**Lrrc58 knockdown with a second siRNA in cultured mouse primary hepatocytes (rows 1–172 of 345)**

Hepatocytes were isolated by liver perfusion from male C57BL/6 mice, cultured briefly, and transfected with an siRNA against Lrrc58 or a scrambled control siRNA. LRRC58 is a poorly characterized leucine-rich repeat protein that acts as a substrate adaptor for a cullin-RING (CRL5) E3 ubiquitin ligase. It marks cysteine dioxygenase (CDO1) for proteasomal degradation. CDO1 is the rate-limiting enzyme that oxidizes cysteine on the way to hypotaurine and taurine.

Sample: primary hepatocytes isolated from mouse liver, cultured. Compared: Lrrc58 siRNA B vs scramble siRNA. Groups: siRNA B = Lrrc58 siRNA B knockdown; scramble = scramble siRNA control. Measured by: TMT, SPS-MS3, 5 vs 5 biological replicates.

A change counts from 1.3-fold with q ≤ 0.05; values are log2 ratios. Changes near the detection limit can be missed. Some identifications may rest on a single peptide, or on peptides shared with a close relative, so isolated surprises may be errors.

Of 7604 proteins tested, 189 were higher and 156 lower in “siRNA B” than in “scramble”.

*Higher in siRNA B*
Cdo1 [P60334]: +2.8, 5/5 agree, q=4e-13; Phlpp2 [Q8BXA7]: +1.2, 5/5 agree, q=0.02; Mnt [O08789]: +1.1, 5/5 agree, q=0.007; Unc5b [Q8K1S3]: +1.0, 5/5 agree, q=0.005; Prap1 [Q80XD8]: +1.0, 5/5 agree, q=0.008; Coch [Q62507]: +1.0, 5/5 agree, q=0.005; Top3a [O70157]: +1.0, 5/5 agree, q=0.007; Dcaf6 [Q9DC22]: +1.0, 5/5 agree, q=0.001; Sgsm3 [Q8VCZ6]: +1.0, 5/5 agree, q=0.002; Gon4l [Q9DB00]: +1.0, 5/5 agree, q=0.008; Zmynd11 [Q8R5C8]: +1.0, 5/5 agree, q=0.004; Rapgef2 [Q8CHG7]: +0.9, 5/5 agree, q=9e-05; Mcm7 [Q61881]: +0.9, 5/5 agree, q=0.03; Coa8 [Q9CQW7]: +0.9, 5/5 agree, q=0.02; Eda2r [Q8BX35]: +0.9, 5/5 agree, q=0.01; Actb [E9Q5F4]: +0.9, 5/5 agree, q=0.007; Custos [Q3UY34]: +0.8, 5/5 agree, q=0.005; Hivep1 [Q03172]: +0.8, 5/5 agree, q=0.03; Zfhx2 [Q2MHN3]: +0.8, 5/5 agree, q=0.01; Lmcd1 [Q8VEE1]: +0.8, 5/5 agree, q=0.005; Osbpl3 [Q9DBS9]: +0.8, 5/5 agree, q=0.004; Slc44a3 [Q921V7]: +0.8, 5/5 agree, q=0.002; Cldn4 [O35054]: +0.8, 5/5 agree, q=0.0006; Chd8 [Q09XV5]: +0.8, 5/5 agree, q=0.03; Tnrc6c [Q3UHC0]: +0.7, 5/5 agree, q=0.003; Uncharacterized protein C11orf98 homolog (Q9D937): +0.7, 5/5 agree, q=0.004; Mcm4 [P49717]: +0.7, 5/5 agree, q=0.0002; Morc2a [Q69ZX6]: +0.7, 5/5 agree, q=0.003; Ifit3b [E9PV48]: +0.7, 5/5 agree, q=0.03; F2r [P30558]: +0.7, 5/5 agree, q=0.003.
Znf280c [Q6P3Y5]: +0.7, 5/5 agree, q=0.004; Ccl2 [P10148]: +0.7, 5/5 agree, q=0.0004; Tgfb2 [P27090]: +0.7, 5/5 agree, q=0.0008; Zfp871 [G5E905]: +0.7, 5/5 agree, q=0.01; Ifit2 [Q6GTM0]: +0.7, 5/5 agree, q=0.02; Abcb1a [P21447]: +0.7, 5/5 agree, q=0.04; Nradd [Q8CJ26]: +0.7, 5/5 agree, q=0.0008; Tdrp [Q8C5P7]: +0.7, 5/5 agree, q=0.01; Creb3 [Q61817]: +0.6, 5/5 agree, q=0.003; Kcnn2 [P58390]: +0.6, 4/5 agree, q=0.03; Kgd4 [Q9CQX8]: +0.6, 5/5 agree, q=0.0007; Alkbh7 [Q9D6Z0]: +0.6, 5/5 agree, q=0.006; Slc16a6 [B1AT66]: +0.6, 5/5 agree, q=0.002; Rbck1 [Q9WUB0]: +0.6, 5/5 agree, q=0.004; Pcgf2 [P23798]: +0.6, 5/5 agree, q=0.0003; Phlda3 [Q9WV95]: +0.6, 5/5 agree, q=0.03; Leprot [O89013]: +0.6, 5/5 agree, q=0.002; Samd4a [Q8CBY1]: +0.6, 5/5 agree, q=0.008; Mtatp6 [P00848]: +0.6, 5/5 agree, q=0.02; Usp42 [B2RQC2]: +0.6, 5/5 agree, q=0.01; Map4k4 [P97820]: +0.6, 5/5 agree, q=0.001; Igf1 [P05017]: +0.6, 5/5 agree, q=0.0002; Dpysl3 [Q62188]: +0.6, 5/5 agree, q=0.0004; Hspb6 [Q5EBG6]: +0.6, 5/5 agree, q=0.004; Pllp [Q9DCU2]: +0.6, 4/5 agree, q=0.03; Sulf1 [Q8K007]: +0.6, 5/5 agree, q=0.02; Erf [P70459]: +0.6, 5/5 agree, q=0.001; Tcaf1 [Q8BNE1]: +0.6, 5/5 agree, q=0.02; Oasl2 [Q9Z2F2]: +0.6, 5/5 agree, q=0.02; Zfp36l1 [P23950]: +0.6, 5/5 agree, q=0.0005.
Cuta [Q9CQ89]: +0.6, 5/5 agree, q=0.02; Arvcf [P98203]: +0.6, 5/5 agree, q=0.0003; Uncharacterized protein FLJ45252 homolog (Q6PIU9): +0.6, 5/5 agree, q=0.0002; Cxcl16 [Q8BSU2]: +0.6, 5/5 agree, q=0.02; Usp28 [Q5I043]: +0.6, 5/5 agree, q=0.004; Stmn1 [P54227]: +0.6, 5/5 agree, q=0.008; Phc3 [Q8CHP6]: +0.6, 5/5 agree, q=0.01; Mcm3 [P25206]: +0.5, 5/5 agree, q=0.02; Spats2l [Q91WJ7]: +0.5, 5/5 agree, q=0.0005; Isca1 [Q9D924]: +0.5, 5/5 agree, q=7e-05; Kif21b [Q9QXL1]: +0.5, 5/5 agree, q=0.003; Ndufa4l2 [Q4FZG9]: +0.5, 5/5 agree, q=0.004; Arf6 [P62331]: +0.5, 5/5 agree, q=0.01; Dnmt3a [O88508]: +0.5, 5/5 agree, q=0.0002; Tm4sf4 [Q3TMT3]: +0.5, 5/5 agree, q=3e-05; Rest [Q8VIG1]: +0.5, 5/5 agree, q=0.02; H1-0 [P10922]: +0.5, 5/5 agree, q=0.005; Sdc1 [P18828]: +0.5, 5/5 agree, q=0.0007; Nat8f4 [G5E8L3]: +0.5, 5/5 agree, q=0.02; Smpdl3b [P58242]: +0.5, 5/5 agree, q=0.0009; Cblc [Q80XL1]: +0.5, 5/5 agree, q=0.008; Gstp3 [F6RWR5]: +0.5, 5/5 agree, q=0.0005; Arid5b [Q8BM75]: +0.5, 5/5 agree, q=0.05; Cxcl9 [P18340]: +0.5, 5/5 agree, q=0.01; Cd9 [P40240]: +0.5, 5/5 agree, q=0.004; Scamp5 [Q9JKD3]: +0.5, 5/5 agree, q=0.002.

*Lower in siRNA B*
Fmo2 [Q8K2I3]: -1.7, 5/5 agree, q=0.001; Chek2 [Q9Z265]: -1.5, 5/5 agree, q=0.001; Map1b [P14873]: -1.3, 5/5 agree, q=0.0003; Ifi204 [P0DOV2]: -1.3, 5/5 agree, q=0.02; Rps29 [P62274]: -1.2, 5/5 agree, q=0.0006; Cryab [P23927]: -1.0, 5/5 agree, q=0.01; Znf706 [Q9D115]: -1.0, 5/5 agree, q=3e-05; Plaur [P35456]: -0.9, 5/5 agree, q=9e-05; Upp2 [Q8CGR7]: -0.9, 5/5 agree, q=0.01; Slc7a11 [Q9WTR6]: -0.9, 5/5 agree, q=0.0001; Lrrc40 [Q9CRC8]: -0.9, 5/5 agree, q=2e-06; Igfbp4 [P47879]: -0.9, 5/5 agree, q=0.0003; Nr1h4 [Q60641]: -0.8, 5/5 agree, q=0.002; Ssr3 [Q9DCF9]: -0.8, 5/5 agree, q=0.002.
Tle5 [P63002]: -0.8, 5/5 agree, q=0.002; Tm6sf2 [Q8R1J1]: -0.8, 5/5 agree, q=0.0003; Pelo [Q80X73]: -0.8, 5/5 agree, q=0.001; Inhbc [P55104]: -0.8, 5/5 agree, q=0.002; Ccdc88c [Q6VGS5]: -0.7, 5/5 agree, q=0.04; Uros [P51163]: -0.7, 5/5 agree, q=0.005; Ag2 [Q3UPL5]: -0.7, 5/5 agree, q=0.0008; AI182371 [A2AS37]: -0.7, 5/5 agree, q=0.01; Stx7 [O70439]: -0.7, 5/5 agree, q=4e-06; Prkd3 [Q8K1Y2]: -0.7, 5/5 agree, q=0.05; Klkb1 [P26262]: -0.7, 5/5 agree, q=0.005; Hamp [Q9EQ21]: -0.7, 5/5 agree, q=0.001; Ighv14-1 [A0A075B5R4]: -0.7, 5/5 agree, q=0.005; Hmgb2 [P30681]: -0.7, 5/5 agree, q=0.04.
Postn [Q62009]: -0.7, 4/5 agree, q=0.03; Gm20547 [B8JJN0]: -0.7, 5/5 agree, q=0.001; Fbxo21 [Q8VDH1]: -0.7, 5/5 agree, q=0.0003; Sec62 [Q8BU14]: -0.7, 5/5 agree, q=0.0009; Mgll [O35678]: -0.7, 5/5 agree, q=0.0004; Crp [P14847]: -0.7, 5/5 agree, q=0.004; Pcmtd2 [Q8BHD8]: -0.6, 5/5 agree, q=1e-05; Cpn2 [Q9DBB9]: -0.6, 5/5 agree, q=0.009; Rxra [P28700]: -0.6, 5/5 agree, q=0.002; Dicer1 [F8VQ54]: -0.6, 5/5 agree, q=0.0003; Cpe [Q00493]: -0.6, 5/5 agree, q=0.005; Gde1 [Q9JL56]: -0.6, 5/5 agree, q=0.0007; Klf3 [Q60980]: -0.6, 5/5 agree, q=0.003; Hmga2 [P52927]: -0.6, 5/5 agree, q=0.004.
Masp1 [P98064]: -0.6, 5/5 agree, q=0.005; Irs1 [P35569]: -0.6, 5/5 agree, q=0.001; Mug1 [P28665]: -0.6, 5/5 agree, q=0.003; Rps9 [Q6ZWN5]: -0.6, 5/5 agree, q=0.02; Tdo2 [P48776]: -0.6, 5/5 agree, q=0.008; Serpinf2 [Q61247]: -0.6, 5/5 agree, q=0.005; Gramd1c [Q8CI52]: -0.6, 5/5 agree, q=0.003; Myl12a [Q6ZWQ9]: -0.6, 5/5 agree, q=0.004; Igkc [P01837]: -0.6, 5/5 agree, q=0.008; Lsm14b [Q8CGC4]: -0.6, 5/5 agree, q=0.0002; Ces3b [Q8VCU1]: -0.6, 5/5 agree, q=0.004; Deptor [Q570Y9]: -0.6, 5/5 agree, q=0.0001; Atp5mk [Q78IK2]: -0.6, 5/5 agree, q=0.02; Fam98b [Q80VD1]: -0.6, 5/5 agree, q=0.0003.
Cfh [P06909]: -0.6, 5/5 agree, q=0.003; Mapk8 [Q91Y86]: -0.6, 5/5 agree, q=0.003; Mbl1 [P39039]: -0.5, 5/5 agree, q=0.001; Cyp7a1 [Q64505]: -0.5, 5/5 agree, q=0.01; Trim2 [Q9ESN6]: -0.5, 5/5 agree, q=0.009; Gsn [P13020]: -0.5, 5/5 agree, q=0.005; 2200002D01Rik [Q9D809]: -0.5, 5/5 agree, q=0.008; Ap1g2 [O88512]: -0.5, 5/5 agree, q=0.01; Mup2 [P11589]: -0.5, 5/5 agree, q=0.001; L3mbtl2 [P59178]: -0.5, 5/5 agree, q=0.005; Slc7a2 [P18581]: -0.5, 5/5 agree, q=0.009; Herpud1 [Q9JJK5]: -0.5, 5/5 agree, q=0.003; Brd2 [Q7JJ13]: -0.5, 5/5 agree, q=0.0008; Cyp8b1 [O88962]: -0.5, 5/5 agree, q=0.01.
Prox1 [P48437]: -0.5, 5/5 agree, q=0.008; Cebpa [P53566]: -0.5, 5/5 agree, q=0.007; Hnf4a [P49698]: -0.5, 5/5 agree, q=0.01; Fads6 [Q80UG1]: -0.5, 5/5 agree, q=0.0007; Dusp1 [P28563]: -0.5, 5/5 agree, q=0.005; Iqgap1 [Q9JKF1]: -0.5, 5/5 agree, q=7e-05; Ppp1r37 [Q8BKR5]: -0.5, 5/5 agree, q=0.0009; C6 [E9Q6D8]: -0.5, 5/5 agree, q=0.005; Hpgd [Q8VCC1]: -0.5, 5/5 agree, q=0.004; C5 [P06684]: -0.5, 5/5 agree, q=0.009; Gvin1 [Q80SU7]: -0.5, 5/5 agree, q=0.006; Nr1d1 [Q3UV55]: -0.5, 5/5 agree, q=0.02; Mtnd1 [P03888]: -0.5, 5/5 agree, q=0.005; Agtr1a [P29754]: -0.5, 5/5 agree, q=0.03.
A1cf [Q5YD48]: -0.5, 5/5 agree, q=0.0008; Isg20l2 [Q3U1G5]: -0.5, 5/5 agree, q=0.008.

Cysteine dioxygenase rises far more than any other protein, as expected when the ligase adaptor that targets it for degradation is depleted. The cystine/glutamate exchanger Slc7a11 and the bile acid receptor Nr1h4 are both lower, which may reflect altered cysteine and taurine handling. Most other changes are modest, and some may be off-target effects of the siRNA. The replicates are separately plated cultures and may derive from fewer mice.